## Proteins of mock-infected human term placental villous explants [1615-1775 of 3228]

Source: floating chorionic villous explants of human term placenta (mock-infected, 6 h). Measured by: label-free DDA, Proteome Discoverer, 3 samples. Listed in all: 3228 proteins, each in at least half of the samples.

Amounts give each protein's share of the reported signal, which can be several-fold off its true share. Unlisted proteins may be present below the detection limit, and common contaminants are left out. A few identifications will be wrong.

{"gene_name": "TRAP1", "description": "Heat shock protein 75 kDa, mitochondrial", "amount (ppm)": 25, "detected_in": "3/3"}
{"gene_name": "GLOD4", "description": "Glyoxalase domain-containing protein 4", "amount (ppm)": 25, "detected_in": "3/3"}
{"gene_name": "STK24", "description": "Serine/threonine-protein kinase 24", "amount (ppm)": 25, "detected_in": "3/3"}
{"gene_name": "VPS4B", "description": "Vacuolar protein sorting-associated protein 4B", "amount (ppm)": 25, "detected_in": "3/3"}
{"gene_name": "CKAP5", "description": "Cytoskeleton-associated protein 5", "amount (ppm)": 25, "detected_in": "3/3"}
{"gene_name": "ANK3", "description": "Ankyrin-3", "amount (ppm)": 25, "detected_in": "3/3"}
{"gene_name": "GNG11", "description": "Guanine nucleotide-binding protein G(I)/G(S)/G(O) subunit gamma-11", "amount (ppm)": 25, "detected_in": "3/3"}
{"gene_name": "APOH", "description": "Beta-2-glycoprotein 1", "amount (ppm)": 25, "detected_in": "3/3"}
{"gene_name": "TMSB10", "description": "Thymosin beta-10", "amount (ppm)": 25, "detected_in": "3/3"}
{"gene_name": "LANCL2", "description": "LanC-like protein 2", "amount (ppm)": 25, "detected_in": "3/3"}
{"gene_name": "LAD1", "description": "Ladinin-1", "amount (ppm)": 25, "detected_in": "3/3"}
{"gene_name": "CROCC", "description": "Rootletin", "amount (ppm)": 25, "detected_in": "3/3"}
{"gene_name": "NDUFA3", "description": "NADH dehydrogenase [ubiquinone] 1 alpha subcomplex subunit 3", "amount (ppm)": 24, "detected_in": "3/3"}
{"gene_name": "RAD21", "description": "Double-strand-break repair protein rad21 homolog", "amount (ppm)": 24, "detected_in": "3/3"}
{"gene_name": "FAM50A", "description": "Protein FAM50A", "amount (ppm)": 24, "detected_in": "3/3"}
{"gene_name": "ITIH5", "description": "Inter-alpha-trypsin inhibitor heavy chain H5", "amount (ppm)": 24, "detected_in": "3/3"}
{"gene_name": "CYB5B", "description": "Cytochrome b5 type B", "amount (ppm)": 24, "detected_in": "3/3"}
{"gene_name": "UBE2V1", "description": "Ubiquitin-conjugating enzyme E2 variant 1", "amount (ppm)": 24, "detected_in": "3/3"}
{"gene_name": "NDUFA8", "description": "NADH dehydrogenase [ubiquinone] 1 alpha subcomplex subunit 8", "amount (ppm)": 24, "detected_in": "3/3"}
{"gene_name": "MPDU1", "description": "Mannose-P-dolichol utilization defect 1 protein", "amount (ppm)": 24, "detected_in": "2/3"}
{"gene_name": "ABCE1", "description": "ATP-binding cassette sub-family E member 1", "amount (ppm)": 24, "detected_in": "3/3"}
{"gene_name": "BCAS2", "description": "Pre-mRNA-splicing factor SPF27", "amount (ppm)": 24, "detected_in": "3/3"}
{"gene_name": "SLC2A3", "description": "Solute carrier family 2, facilitated glucose transporter member 3", "amount (ppm)": 24, "detected_in": "3/3"}
{"gene_name": "NUCKS1", "description": "Nuclear ubiquitous casein and cyclin-dependent kinase substrate 1", "amount (ppm)": 24, "detected_in": "3/3"}
{"gene_name": "NDUFS8", "description": "NADH dehydrogenase [ubiquinone] iron-sulfur protein 8, mitochondrial", "amount (ppm)": 24, "detected_in": "3/3"}
{"gene_name": "PLIN2", "description": "Perilipin-2", "amount (ppm)": 24, "detected_in": "3/3"}
{"gene_name": "NUP54", "description": "Nucleoporin p54", "amount (ppm)": 24, "detected_in": "3/3"}
{"gene_name": "EIF1AX", "description": "Eukaryotic translation initiation factor 1A, X-chromosomal", "amount (ppm)": 24, "detected_in": "3/3"}
{"gene_name": "KANK2", "description": "KN motif and ankyrin repeat domain-containing protein 2", "amount (ppm)": 24, "detected_in": "3/3"}
{"gene_name": "FUCA1", "description": "Tissue alpha-L-fucosidase", "amount (ppm)": 24, "detected_in": "3/3"}
{"gene_name": "MRI1", "description": "Methylthioribose-1-phosphate isomerase", "amount (ppm)": 24, "detected_in": "3/3"}
{"gene_name": "OS9", "description": "Protein OS-9", "amount (ppm)": 24, "detected_in": "3/3"}
{"gene_name": "YTHDF1", "description": "YTH domain-containing family protein 1", "amount (ppm)": 24, "detected_in": "3/3"}
{"gene_name": "EIF2S2", "description": "Eukaryotic translation initiation factor 2 subunit 2", "amount (ppm)": 24, "detected_in": "3/3"}
{"gene_name": "RPL37", "description": "Large ribosomal subunit protein eL37", "amount (ppm)": 24, "detected_in": "3/3"}
{"gene_name": "COX7C", "description": "Cytochrome c oxidase subunit 7C, mitochondrial", "amount (ppm)": 24, "detected_in": "3/3"}
{"gene_name": "SART3", "description": "Spliceosome associated factor 3, U4/U6 recycling protein", "amount (ppm)": 24, "detected_in": "3/3"}
{"gene_name": "NDUFS7", "description": "NADH dehydrogenase [ubiquinone] iron-sulfur protein 7, mitochondrial", "amount (ppm)": 23, "detected_in": "3/3"}
{"gene_name": "NUP58", "description": "Nucleoporin p58/p45", "amount (ppm)": 23, "detected_in": "3/3"}
{"gene_name": "USP39", "description": "Ubiquitin carboxyl-terminal hydrolase 39", "amount (ppm)": 23, "detected_in": "3/3"}
{"gene_name": "MAP2K2", "description": "Dual specificity mitogen-activated protein kinase kinase 2", "amount (ppm)": 23, "detected_in": "3/3"}
{"gene_name": "DNAJB11", "description": "DnaJ homolog subfamily B member 11", "amount (ppm)": 23, "detected_in": "3/3"}
{"gene_name": "ELOB", "description": "Elongin-B", "amount (ppm)": 23, "detected_in": "3/3"}
{"gene_name": "TIMM10", "description": "Mitochondrial import inner membrane translocase subunit Tim10", "amount (ppm)": 23, "detected_in": "3/3"}
{"gene_name": "DNM1L", "description": "Dynamin-1-like protein", "amount (ppm)": 23, "detected_in": "3/3"}
{"gene_name": "PODXL", "description": "Podocalyxin", "amount (ppm)": 23, "detected_in": "3/3"}
{"gene_name": "FIP1L1", "description": "Pre-mRNA 3'-end-processing factor FIP1", "amount (ppm)": 23, "detected_in": "3/3"}
{"gene_name": "HMOX1", "description": "Heme oxygenase 1", "amount (ppm)": 23, "detected_in": "3/3"}
{"gene_name": "AP3B1", "description": "AP-3 complex subunit beta-1", "amount (ppm)": 23, "detected_in": "3/3"}
{"gene_name": "NACA", "description": "Nascent polypeptide-associated complex subunit alpha", "amount (ppm)": 23, "detected_in": "2/3"}
{"gene_name": "TJP2", "description": "Tight junction protein 2", "amount (ppm)": 23, "detected_in": "3/3"}
{"gene_name": "GIT2", "description": "ARF GTPase-activating protein GIT2", "amount (ppm)": 23, "detected_in": "3/3"}
{"gene_name": "BTF3", "description": "Transcription factor BTF3", "amount (ppm)": 23, "detected_in": "3/3"}
{"gene_name": "PTDSS1", "description": "Phosphatidylserine synthase 1", "amount (ppm)": 23, "detected_in": "3/3"}
{"gene_name": "SF3B5", "description": "Splicing factor 3B subunit 5", "amount (ppm)": 23, "detected_in": "3/3"}
{"gene_name": "STAB1", "description": "Stabilin-1", "amount (ppm)": 23, "detected_in": "3/3"}
{"gene_name": "BAG2", "description": "BAG family molecular chaperone regulator 2", "amount (ppm)": 23, "detected_in": "3/3"}
{"gene_name": "BIN1", "description": "Myc box-dependent-interacting protein 1", "amount (ppm)": 23, "detected_in": "3/3"}
{"gene_name": "RCN3", "description": "Reticulocalbin-3", "amount (ppm)": 23, "detected_in": "3/3"}
{"gene_name": "ALDH16A1", "description": "Aldehyde dehydrogenase family 16 member A1", "amount (ppm)": 22, "detected_in": "3/3"}
{"gene_name": "STK3", "description": "Serine/threonine-protein kinase 3", "amount (ppm)": 22, "detected_in": "3/3"}
{"gene_name": "SNRNP40", "description": "U5 small nuclear ribonucleoprotein 40 kDa protein", "amount (ppm)": 22, "detected_in": "3/3"}
{"gene_name": "MARS1", "description": "Methionine--tRNA ligase, cytoplasmic", "amount (ppm)": 22, "detected_in": "3/3"}
{"gene_name": "CDIPT", "description": "CDP-diacylglycerol--inositol 3-phosphatidyltransferase", "amount (ppm)": 22, "detected_in": "3/3"}
{"gene_name": "LMOD1", "description": "Leiomodin-1", "amount (ppm)": 22, "detected_in": "3/3"}
{"gene_name": "PSAP", "description": "Prosaposin", "amount (ppm)": 22, "detected_in": "3/3"}
{"gene_name": "ELMOD2", "description": "ELMO domain-containing protein 2", "amount (ppm)": 22, "detected_in": "3/3"}
{"gene_name": "TBL2", "description": "Transducin beta-like protein 2", "amount (ppm)": 22, "detected_in": "3/3"}
{"gene_name": "RAB5A", "description": "Ras-related protein Rab-5A", "amount (ppm)": 22, "detected_in": "3/3"}
{"gene_name": "CPSF6", "description": "Cleavage and polyadenylation specificity factor subunit 6", "amount (ppm)": 22, "detected_in": "3/3"}
{"gene_name": "XRN2", "description": "5'-3' exoribonuclease 2", "amount (ppm)": 22, "detected_in": "3/3"}
{"gene_name": "FDPS", "description": "Farnesyl pyrophosphate synthase", "amount (ppm)": 22, "detected_in": "3/3"}
{"gene_name": "MYO1E", "description": "Unconventional myosin-Ie", "amount (ppm)": 22, "detected_in": "3/3"}
{"gene_name": "NDUFA2", "description": "NADH dehydrogenase [ubiquinone] 1 alpha subcomplex subunit 2", "amount (ppm)": 22, "detected_in": "2/3"}
{"gene_name": "MESD", "description": "LRP chaperone MESD", "amount (ppm)": 22, "detected_in": "3/3"}
{"gene_name": "SEC61G", "description": "Protein transport protein Sec61 subunit gamma", "amount (ppm)": 22, "detected_in": "3/3"}
{"gene_name": "NUP210", "description": "Nuclear pore membrane glycoprotein 210", "amount (ppm)": 22, "detected_in": "3/3"}
{"gene_name": "BLVRA", "description": "Biliverdin reductase A", "amount (ppm)": 22, "detected_in": "3/3"}
{"gene_name": "ACAA1", "description": "3-ketoacyl-CoA thiolase, peroxisomal", "amount (ppm)": 22, "detected_in": "3/3"}
{"gene_name": "COPS4", "description": "COP9 signalosome complex subunit 4", "amount (ppm)": 22, "detected_in": "3/3"}
{"gene_name": "P3H1", "description": "Prolyl 3-hydroxylase 1", "amount (ppm)": 22, "detected_in": "3/3"}
{"gene_name": "SBDS", "description": "Ribosome maturation protein SBDS", "amount (ppm)": 22, "detected_in": "3/3"}
{"gene_name": "FNDC3B", "description": "Fibronectin type III domain-containing protein 3B", "amount (ppm)": 22, "detected_in": "3/3"}
{"gene_name": "P4HA1", "description": "Prolyl 4-hydroxylase subunit alpha-1", "amount (ppm)": 22, "detected_in": "3/3"}
{"gene_name": "GNAQ", "description": "Guanine nucleotide-binding protein G(q) subunit alpha", "amount (ppm)": 22, "detected_in": "3/3"}
{"gene_name": "IBA57", "description": "Iron-sulfur cluster assembly factor IBA57, mitochondrial", "amount (ppm)": 22, "detected_in": "3/3"}
{"gene_name": "FKBP8", "description": "Peptidyl-prolyl cis-trans isomerase FKBP8", "amount (ppm)": 22, "detected_in": "3/3"}
{"gene_name": "NUP62", "description": "Nuclear pore glycoprotein p62", "amount (ppm)": 22, "detected_in": "3/3"}
{"gene_name": "RAB11FIP5", "description": "Rab11 family-interacting protein 5", "amount (ppm)": 22, "detected_in": "3/3"}
{"gene_name": "NDUFS5", "description": "NADH dehydrogenase [ubiquinone] iron-sulfur protein 5", "amount (ppm)": 22, "detected_in": "3/3"}
{"gene_name": "LOXL2", "description": "Lysyl oxidase homolog 2", "amount (ppm)": 21, "detected_in": "3/3"}
{"gene_name": "IDO1", "description": "Indoleamine 2,3-dioxygenase 1", "amount (ppm)": 21, "detected_in": "3/3"}
{"gene_name": "KDM1A", "description": "Lysine-specific histone demethylase 1A", "amount (ppm)": 21, "detected_in": "3/3"}
{"gene_name": "CSPG4", "description": "Chondroitin sulfate proteoglycan 4", "amount (ppm)": 21, "detected_in": "3/3"}
{"gene_name": "RO60", "description": "RNA-binding protein RO60", "amount (ppm)": 21, "detected_in": "3/3"}
{"gene_name": "GFUS", "description": "GDP-L-fucose synthase", "amount (ppm)": 21, "detected_in": "3/3"}
{"gene_name": "MAP1S", "description": "Microtubule-associated protein 1S", "amount (ppm)": 21, "detected_in": "3/3"}
{"gene_name": "ADD1", "description": "Alpha-adducin", "amount (ppm)": 21, "detected_in": "3/3"}
{"gene_name": "TM9SF2", "description": "Transmembrane 9 superfamily member 2", "amount (ppm)": 21, "detected_in": "3/3"}
{"gene_name": "SRP14", "description": "Signal recognition particle 14 kDa protein", "amount (ppm)": 21, "detected_in": "3/3"}
{"gene_name": "GOSR1", "description": "Golgi SNAP receptor complex member 1", "amount (ppm)": 21, "detected_in": "3/3"}
{"gene_name": "CYRIB", "description": "CYFIP-related Rac1 interactor B", "amount (ppm)": 21, "detected_in": "3/3"}
{"gene_name": "PLOD3", "description": "Multifunctional procollagen lysine hydroxylase and glycosyltransferase LH3", "amount (ppm)": 21, "detected_in": "3/3"}
{"gene_name": "DDI2", "description": "Protein DDI1 homolog 2", "amount (ppm)": 21, "detected_in": "3/3"}
{"gene_name": "TAF15", "description": "TATA-binding protein-associated factor 2N", "amount (ppm)": 21, "detected_in": "3/3"}
{"gene_name": "ERGIC1", "description": "Endoplasmic reticulum-Golgi intermediate compartment protein 1", "amount (ppm)": 21, "detected_in": "3/3"}
{"gene_name": "ACOT13", "description": "Acyl-coenzyme A thioesterase 13", "amount (ppm)": 21, "detected_in": "3/3"}
{"gene_name": "NDUFB7", "description": "NADH dehydrogenase [ubiquinone] 1 beta subcomplex subunit 7", "amount (ppm)": 21, "detected_in": "3/3"}
{"gene_name": "NUP214", "description": "Nuclear pore complex protein Nup214", "amount (ppm)": 21, "detected_in": "3/3"}
{"gene_name": "HAGH", "description": "Hydroxyacylglutathione hydrolase, mitochondrial", "amount (ppm)": 21, "detected_in": "3/3"}
{"gene_name": "ABI1", "description": "Abl interactor 1", "amount (ppm)": 21, "detected_in": "3/3"}
{"gene_name": "APRT", "description": "Adenine phosphoribosyltransferase", "amount (ppm)": 21, "detected_in": "3/3"}
{"gene_name": "PSMB3", "description": "Proteasome subunit beta type-3", "amount (ppm)": 21, "detected_in": "3/3"}
{"gene_name": "CSDE1", "description": "Cold shock domain-containing protein E1", "amount (ppm)": 21, "detected_in": "3/3"}
{"gene_name": "CD9", "description": "CD9 antigen", "amount (ppm)": 21, "detected_in": "3/3"}
{"gene_name": "ABHD16A", "description": "Phosphatidylserine lipase ABHD16A", "amount (ppm)": 21, "detected_in": "3/3"}
{"gene_name": "CTTNBP2NL", "description": "CTTNBP2 N-terminal-like protein", "amount (ppm)": 21, "detected_in": "3/3"}
{"gene_name": "EIF3M", "description": "Eukaryotic translation initiation factor 3 subunit M", "amount (ppm)": 21, "detected_in": "3/3"}
{"gene_name": "CPT1A", "description": "Carnitine O-palmitoyltransferase 1, liver isoform", "amount (ppm)": 21, "detected_in": "3/3"}
{"gene_name": "GCSH", "description": "Glycine cleavage system H protein, mitochondrial", "amount (ppm)": 21, "detected_in": "3/3"}
{"gene_name": "ARF5", "description": "ADP-ribosylation factor 5", "amount (ppm)": 20, "detected_in": "3/3"}
{"gene_name": "AIMP1", "description": "Aminoacyl tRNA synthase complex-interacting multifunctional protein 1", "amount (ppm)": 20, "detected_in": "3/3"}
{"gene_name": "ADPGK", "description": "ADP-dependent glucokinase", "amount (ppm)": 20, "detected_in": "3/3"}
{"gene_name": "PELP1", "description": "Proline-, glutamic acid- and leucine-rich protein 1", "amount (ppm)": 20, "detected_in": "3/3"}
{"gene_name": "IGHM", "description": "Immunoglobulin heavy constant mu", "amount (ppm)": 20, "detected_in": "3/3"}
{"gene_name": "SEC24D", "description": "Protein transport protein Sec24D", "amount (ppm)": 20, "detected_in": "3/3"}
{"gene_name": "SARS2", "description": "Serine--tRNA ligase, mitochondrial", "amount (ppm)": 20, "detected_in": "3/3"}
{"gene_name": "STAT3", "description": "Signal transducer and activator of transcription 3", "amount (ppm)": 20, "detected_in": "3/3"}
{"gene_name": "NHERF2", "description": "Na(+)/H(+) exchange regulatory cofactor NHE-RF2", "amount (ppm)": 20, "detected_in": "3/3"}
{"gene_name": "ALDH3A2", "description": "Aldehyde dehydrogenase family 3 member A2", "amount (ppm)": 20, "detected_in": "2/3"}
{"gene_name": "TMTC3", "description": "Protein O-mannosyl-transferase TMTC3", "amount (ppm)": 20, "detected_in": "3/3"}
{"gene_name": "ARRB1", "description": "Beta-arrestin-1", "amount (ppm)": 20, "detected_in": "3/3"}
{"gene_name": "COX6A1", "description": "Cytochrome c oxidase subunit 6A1, mitochondrial", "amount (ppm)": 20, "detected_in": "3/3"}
{"gene_name": "DDT", "description": "D-dopachrome decarboxylase", "amount (ppm)": 20, "detected_in": "3/3"}
{"gene_name": "ATP6V1G1", "description": "V-type proton ATPase subunit G 1", "amount (ppm)": 20, "detected_in": "3/3"}
{"gene_name": "SSR3", "description": "Translocon-associated protein subunit gamma", "amount (ppm)": 20, "detected_in": "3/3"}
{"gene_name": "SCRN1", "description": "Secernin-1", "amount (ppm)": 20, "detected_in": "3/3"}
{"gene_name": "NUP35", "description": "Nucleoporin NUP35", "amount (ppm)": 20, "detected_in": "3/3"}
{"gene_name": "S100A16", "description": "Protein S100-A16", "amount (ppm)": 20, "detected_in": "3/3"}
{"gene_name": "TPD52L2", "description": "Tumor protein D54", "amount (ppm)": 20, "detected_in": "3/3"}
{"gene_name": "PLD3", "description": "5'-3' exonuclease PLD3", "amount (ppm)": 20, "detected_in": "2/3"}
{"gene_name": "IPO7", "description": "Importin-7", "amount (ppm)": 20, "detected_in": "3/3"}
{"gene_name": "STEAP3", "description": "Metalloreductase STEAP3", "amount (ppm)": 20, "detected_in": "3/3"}
{"gene_name": "HPRT1", "description": "Hypoxanthine-guanine phosphoribosyltransferase", "amount (ppm)": 20, "detected_in": "3/3"}
{"gene_name": "LTF", "description": "Lactotransferrin", "amount (ppm)": 20, "detected_in": "3/3"}
{"gene_name": "RER1", "description": "Protein RER1", "amount (ppm)": 20, "detected_in": "3/3"}
{"gene_name": "CDC42BPB", "description": "Serine/threonine-protein kinase MRCK beta", "amount (ppm)": 20, "detected_in": "3/3"}
{"gene_name": "AFP", "description": "Alpha-fetoprotein", "amount (ppm)": 20, "detected_in": "3/3"}
{"gene_name": "KISS1", "description": "Metastasis-suppressor KiSS-1", "amount (ppm)": 20, "detected_in": "3/3"}
{"gene_name": "STX16", "description": "Syntaxin-16", "amount (ppm)": 20, "detected_in": "3/3"}
{"gene_name": "CIRBP", "description": "Cold-inducible RNA-binding protein", "amount (ppm)": 20, "detected_in": "3/3"}
{"gene_name": "CHP1", "description": "Calcineurin B homologous protein 1", "amount (ppm)": 20, "detected_in": "3/3"}
{"gene_name": "PEG10", "description": "Retrotransposon-derived protein PEG10", "amount (ppm)": 20, "detected_in": "3/3"}
{"gene_name": "NBAS", "description": "NBAS subunit of NRZ tethering complex", "amount (ppm)": 20, "detected_in": "3/3"}
{"gene_name": "SLTM", "description": "SAFB-like transcription modulator", "amount (ppm)": 20, "detected_in": "3/3"}
{"gene_name": "DBT", "description": "Lipoamide acyltransferase component of branched-chain alpha-keto acid dehydrogenase complex, mitochondrial", "amount (ppm)": 20, "detected_in": "3/3"}
{"gene_name": "SNRPA1", "description": "U2 small nuclear ribonucleoprotein A'", "amount (ppm)": 19, "detected_in": "3/3"}
{"gene_name": "GNPDA1", "description": "Glucosamine-6-phosphate deaminase 1", "amount (ppm)": 19, "detected_in": "3/3"}
{"gene_name": "STXBP3", "description": "Syntaxin-binding protein 3", "amount (ppm)": 19, "detected_in": "3/3"}
{"gene_name": "MYL4", "description": "Myosin light chain 4", "amount (ppm)": 19, "detected_in": "3/3"}
{"gene_name": "MTHFD1L", "description": "Monofunctional C1-tetrahydrofolate synthase, mitochondrial", "amount (ppm)": 19, "detected_in": "3/3"}